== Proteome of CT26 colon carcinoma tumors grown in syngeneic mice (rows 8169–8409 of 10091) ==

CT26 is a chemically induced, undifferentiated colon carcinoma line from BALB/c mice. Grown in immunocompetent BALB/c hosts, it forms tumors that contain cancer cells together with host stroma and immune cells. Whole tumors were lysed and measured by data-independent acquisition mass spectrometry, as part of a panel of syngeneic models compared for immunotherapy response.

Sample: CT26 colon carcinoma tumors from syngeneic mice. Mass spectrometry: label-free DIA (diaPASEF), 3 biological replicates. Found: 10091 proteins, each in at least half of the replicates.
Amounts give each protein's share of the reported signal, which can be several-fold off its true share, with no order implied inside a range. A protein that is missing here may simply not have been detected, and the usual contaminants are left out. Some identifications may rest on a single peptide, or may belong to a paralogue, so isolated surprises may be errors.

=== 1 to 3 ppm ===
gene name	name
Abhd15	Protein ABHD15
Abhd17c	Alpha/beta hydrolase domain-containing protein 17C
Abtb3	Ankyrin repeat- and BTB/POZ domain-containing protein 3
Acot4	Peroxisomal succinyl-coenzyme A thioesterase
Aff4	AF4/FMR2 family member 4
Airim	AFG2-interacting ribosome maturation factor
Alkbh1	Nucleic acid dioxygenase ALKBH1
Alox15	Polyunsaturated fatty acid lipoxygenase ALOX15
Ankrd39	Ankyrin repeat domain-containing protein 39
Ankrd49	Ankyrin repeat domain-containing protein 49
Apex2	DNA-(apurinic or apyrimidinic site) endonuclease 2
Arel1	Apoptosis-resistant E3 ubiquitin protein ligase 1
Arhgef28	Rho guanine nucleotide exchange factor 28
Arl2bp	ADP-ribosylation factor-like protein 2-binding protein
Armc7	Armadillo repeat-containing protein 7
Armc9	LisH domain-containing protein ARMC9
Arsk	Arylsulfatase K
Atg9b	Autophagy-related protein 9B
Atp13a2	Polyamine-transporting ATPase 13A2
Atp6v0d2	V-type proton ATPase subunit d 2
Atxn7l3	Ataxin-7-like protein 3
Bach1	Transcription regulator protein BACH1
Bex6	Protein BEX6
Bfar	Bifunctional apoptosis regulator
Brms1	Breast cancer metastasis-suppressor 1 homolog
Btnl9	Butyrophilin-like protein 9
C2cd3	C2 domain-containing protein 3
Caap1	Caspase activity and apoptosis inhibitor 1
Casd1	N-acetylneuraminate (7)9-O-acetyltransferase
Ccdc117	Coiled-coil domain-containing protein 117
Ccdc9b	Coiled-coil domain-containing protein 9B
Ccn2	CCN family member 2
Cd300lb	CMRF35-like molecule 7
Cdca2	Cell division cycle-associated protein 2
Cdh11	Cadherin-11
Cdk18	Cyclin-dependent kinase 18
Cep290	Centrosomal protein of 290 kDa
Cers4	Ceramide synthase 4
Cib1	Calcium and integrin-binding protein 1
Cibar1	CBY1-interacting BAR domain-containing protein 1
Clec7a	C-type lectin domain family 7 member A
Clspn	Claspin
Col7a1	Collagen alpha-1(VII) chain
Col9a1	Collagen alpha-1(IX) chain
Coro2b	Coronin-2B
Cyb561d1	Probable transmembrane reductase CYB561D1
Dclk1	Serine/threonine-protein kinase DCLK1
Dennd5a	DENN domain-containing protein 5A
Dmxl2	DmX-like protein 2
Donson	Protein downstream neighbor of Son
Dop1a	Protein DOP1A
Eapp	E2F-associated phosphoprotein
Eepd1	Endonuclease/exonuclease/phosphatase family domain-containing protein 1
Efcab7	EF-hand calcium-binding domain-containing protein 7
Eif1ad	Probable RNA-binding protein EIF1AD
Eif4enif1	Eukaryotic translation initiation factor 4E transporter
Elapor2	Endosome/lysosome-associated apoptosis and autophagy regulator family member 2
Elf1	ETS-related transcription factor Elf-1
Evc	EvC complex member EVC
F13b	Coagulation factor XIII B chain
F2r	Proteinase-activated receptor 1
Fancb	Fanconi anemia group B protein homolog
Fap	Prolyl endopeptidase FAP
Fgd2	FYVE, RhoGEF and PH domain-containing protein 2
Fgd3	FYVE, RhoGEF and PH domain-containing protein 3
Fhip1b	FHF complex subunit HOOK-interacting protein 1B
Fignl1	Fidgetin-like protein 1
Flywch1	FLYWCH-type zinc finger-containing protein 1
Foxa1	Hepatocyte nuclear factor 3-alpha
Frmd4b	FERM domain-containing protein 4B
Frs2	Fibroblast growth factor receptor substrate 2
Fyb1	FYN-binding protein 1
Gmeb1	Glucocorticoid modulatory element-binding protein 1
Gna15	Guanine nucleotide-binding protein subunit alpha-15
Gpa33	Cell surface A33 antigen
Gpc4	Glypican-4
Gpr171	G-protein coupled receptor 171
Gsap	Gamma-secretase-activating protein
Gstk1	Glutathione S-transferase kappa 1
Hdac5	Histone deacetylase 5
Hddc3	Guanosine-3',5'-bis(diphosphate) 3'-pyrophosphohydrolase MESH1
Herpud2	Homocysteine-responsive endoplasmic reticulum-resident ubiquitin-like domain member 2 protein
Hivep2	Transcription factor HIVEP2
Hlcs	Biotin--protein ligase
Hnf1a	Hepatocyte nuclear factor 1-alpha
Hoga1	4-hydroxy-2-oxoglutarate aldolase, mitochondrial
Hspb6	Heat shock protein beta-6
Hyal2	Hyaluronidase-2
Icmt	Protein-S-isoprenylcysteine O-methyltransferase
Ift122	Intraflagellar transport protein 122 homolog
Il17ra	Interleukin-17 receptor A
Il1b	Interleukin-1 beta
Il33	Interleukin-33
Il6ra	Interleukin-6 receptor subunit alpha
Immp1l	Mitochondrial inner membrane protease subunit 1
Itpripl2	Inositol 1,4,5-trisphosphate receptor-interacting protein-like 2
Jade1	Protein Jade-1
Kank3	KN motif and ankyrin repeat domain-containing protein 3
Kdm4b	Lysine-specific demethylase 4B
Kdm4c	Lysine-specific demethylase 4C
Kiaa0513	Uncharacterized protein KIAA0513
Kics2	KICSTOR subunit 2
Kif14	Kinesin-like protein KIF14
Kif18b	Kinesin-like protein KIF18B
Klhdc10	Kelch domain-containing protein 10
Klhdc2	Kelch domain-containing protein 2
Ksr2	Kinase suppressor of Ras 2
Laptm5	Lysosomal-associated transmembrane protein 5
Leng1	Leukocyte receptor cluster member 1 homolog
Lrif1	Ligand-dependent nuclear receptor-interacting factor 1
Lrig2	Leucine-rich repeats and immunoglobulin-like domains protein 2
Lrrc15	Leucine-rich repeat-containing protein 15
Lto1	Protein LTO1 homolog
Lyrm1	LYR motif-containing protein 1
Lyrm9	LYR motif-containing protein 9
Mad2l2	Mitotic spindle assembly checkpoint protein MAD2B
Maf1	Repressor of RNA polymerase III transcription MAF1 homolog
Meis1	Homeobox protein Meis1
Mex3d	RNA-binding protein MEX3D
Mfap2	Microfibrillar-associated protein 2
Mtbp	Mdm2-binding protein
Mtfp1	Mitochondrial fission process protein 1
Mtfr2	Mitochondrial fission regulator 2
Mysm1	Deubiquitinase MYSM1
Nadsyn1	Glutamine-dependent NAD(+) synthetase
Ndst2	Bifunctional heparan sulfate N-deacetylase/N-sulfotransferase 2
Ndufaf8	NADH dehydrogenase [ubiquinone] 1 alpha subcomplex assembly factor 8
Nfatc2ip	NFATC2-interacting protein
Noct	Nocturnin
Npr2	Atrial natriuretic peptide receptor 2
Nudt13	NAD(P)H pyrophosphatase NUDT13, mitochondrial
Nudt6	Nucleoside diphosphate-linked moiety X motif 6
Nufip1	FMR1-interacting protein NUFIP1
Ofd1	Centriole and centriolar satellite protein OFD1
Olfml3	Olfactomedin-like protein 3
P01843	Ig lambda-1 chain C region
Paat	ATPase PAAT
Pag1	Phosphoprotein associated with glycosphingolipid-enriched microdomains 1
Paqr3	Progestin and adipoQ receptor family member 3
Paqr4	Progestin and adipoQ receptor family member 4
Pbx3	Pre-B-cell leukemia transcription factor 3
Pcgf2	Polycomb group RING finger protein 2
Pex39	Peroxisomal biogenesis factor 39
Piga	Phosphatidylinositol N-acetylglucosaminyltransferase subunit A
Pinx1	PIN2/TERF1-interacting telomerase inhibitor 1
Pknox1	Homeobox protein PKNOX1
Plat	Tissue-type plasminogen activator
Plekha7	Pleckstrin homology domain-containing family A member 7
Plekhg5	Pleckstrin homology domain-containing family G member 5
Plekhh2	Pleckstrin homology domain-containing family H member 2
Pms2	Mismatch repair endonuclease PMS2
Poc1a	POC1 centriolar protein homolog A
Pold4	DNA polymerase delta subunit 4
Polr3g	DNA-directed RNA polymerase III subunit RPC7
Pomk	Protein O-mannose kinase
Ppp2r3c	Serine/threonine-protein phosphatase 2A regulatory subunit B'' subunit gamma
Prex1	Phosphatidylinositol 3,4,5-trisphosphate-dependent Rac exchanger 1 protein
Proc	Vitamin K-dependent protein C
Prom1	Prominin-1
Prr12	Proline-rich protein 12
Ptms	Parathymosin
Q80X32	UPF0461 protein C5orf24 homolog
Q8BWG4	Uncharacterized protein KIAA1755 homolog
Q8VCE4	Uncharacterized protein C9orf40 homolog
Ralgapa2	Ral GTPase-activating protein subunit alpha-2
Rap1gap2	Rap1 GTPase-activating protein 2
Rbks	Ribokinase
Rcan3	Calcipressin-3
Recql4	ATP-dependent DNA helicase Q4
Rflnb	Refilin-B
Rfx5	DNA-binding protein Rfx5
Rgs14	Regulator of G-protein signaling 14
Rgs3	Regulator of G-protein signaling 3
Rhobtb3	Rho-related BTB domain-containing protein 3
Rxrg	Retinoic acid receptor RXR-gamma
Samsn1	SAM domain-containing protein SAMSN-1
Sapcd2	Suppressor APC domain-containing protein 2
Sass6	Spindle assembly abnormal protein 6 homolog
Sdc4	Syndecan-4
Secisbp2l	Selenocysteine insertion sequence-binding protein 2-like
Setdb2	Histone-lysine N-methyltransferase SETDB2
Sgtb	Small glutamine-rich tetratricopeptide repeat-containing protein beta
Shprh	E3 ubiquitin-protein ligase SHPRH
Slc19a2	Thiamine transporter 1
Slc7a11	Cystine/glutamate transporter
Slc8a1	Sodium/calcium exchanger 1
Smim13	Small integral membrane protein 13
Sorcs2	VPS10 domain-containing receptor SorCS2
Spp2	Secreted phosphoprotein 24
Spred1	Sprouty-related, EVH1 domain-containing protein 1
Spsb2	SPRY domain-containing SOCS box protein 2
Srgap3	SLIT-ROBO Rho GTPase-activating protein 3
Ss18	Protein SSXT
Stat5a	Signal transducer and activator of transcription 5A
Stk39	STE20/SPS1-related proline-alanine-rich protein kinase
Stxbp4	Syntaxin-binding protein 4
Sugp2	SURP and G-patch domain-containing protein 2
Suv39h1	Histone-lysine N-methyltransferase SUV39H1
Synm	Synemin
Taf1d	TATA box-binding protein-associated factor RNA polymerase I subunit D
Tafazzin	Tafazzin
Tceanc2	Transcription elongation factor A N-terminal and central domain-containing protein 2
Tcf12	Transcription factor 12
Tcf20	Transcription factor 20
Thbs4	Thrombospondin-4
Tifa	TRAF-interacting protein with FHA domain-containing protein A
Tlr8	Toll-like receptor 8
Tmc6	Transmembrane channel-like protein 6
Tmem184b	Transmembrane protein 184B
Tmem219	Insulin-like growth factor-binding protein 3 receptor
Tnfrsf14	Tumor necrosis factor receptor superfamily member 14
Tnfrsf1a	Tumor necrosis factor receptor superfamily member 1A
Tnip2	TNFAIP3-interacting protein 2
Tnrc6a	Trinucleotide repeat-containing gene 6A protein
Togaram1	TOG array regulator of axonemal microtubules protein 1
Tppp3	Tubulin polymerization-promoting protein family member 3
Trim34a	E3 ubiquitin-protein ligase TRIM34A
Tti2	TELO2-interacting protein 2
Txlng	Gamma-taxilin
Txnl4b	Thioredoxin-like protein 4B
Uba52	Ubiquitin-ribosomal protein eL40 fusion protein
Unc119	Protein unc-119 homolog A
Usb1	U6 snRNA phosphodiesterase 1
Usp20	Ubiquitin carboxyl-terminal hydrolase 20
Wdcp	WD repeat and coiled-coil-containing protein
Wee1	Wee1-like protein kinase
Zbtb1	Zinc finger and BTB domain-containing protein 1
Zbtb44	Zinc finger and BTB domain-containing protein 44
Zbtb7b	Zinc finger and BTB domain-containing protein 7B
Zc3h12c	Probable ribonuclease ZC3H12C
Zcrb1	Zinc finger CCHC-type and RNA-binding motif-containing protein 1
Zdhhc12	Palmitoyltransferase ZDHHC12
Zfand2b	AN1-type zinc finger protein 2B
Zfp64	Zinc finger protein 64
Zfp809	Zinc finger protein 809
Zmat5	Zinc finger matrin-type protein 5
Znf428	Zinc finger protein 428
Znf574	Zinc finger protein 574
Znf672	Zinc finger protein 672
Znf8	Zinc finger protein 8
Znhit1	Zinc finger HIT domain-containing protein 1